# Sus scrofa Tubulin beta chain (TUBB2A) [A0A287AHL4]

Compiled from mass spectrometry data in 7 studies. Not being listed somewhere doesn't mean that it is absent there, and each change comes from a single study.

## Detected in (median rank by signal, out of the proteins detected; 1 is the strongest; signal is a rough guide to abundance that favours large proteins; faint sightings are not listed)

- longissimus dorsi muscle: no. 210 of 5100 (1 study)
- heart: no. 450 of 2400 (1 study)
- anterior pituitary cells: no. 740 of 6400 (1 study)
- skeletal muscle: no. 710 of 3000 (1 study)
- lung: no. 1100 of 6100 (1 study)
- caudate nucleus: no. 1000 of 5100 (1 study)
- granulosa cells: no. 1200 of 3100 (1 study)
- cerebral cortex: no. 2700 of 4600 (1 study)

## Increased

- Duchenne muscular dystrophy model (DMD exon 52 deletion) vs wild type — skeletal muscle (tibialis cranialis) of 3.5-month-old pigs — 2.5x (n=3)

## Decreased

- 6 months vs 0 months old, large-body Lijiang pigs — longissimus dorsi muscle of large-body Lijiang pigs — 2.2x (n=3)